Daphnia magna APZ42_025392 Myosin regulatory light chain

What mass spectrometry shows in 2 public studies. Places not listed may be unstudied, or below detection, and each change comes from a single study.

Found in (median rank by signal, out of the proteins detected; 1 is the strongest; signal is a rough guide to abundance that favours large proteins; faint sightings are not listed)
* whole body  no. 260 of 4400 (1 study)
* gut  no. 740 of 5000 (1 study)
* whole organism  no. 670 of 2300 (1 study)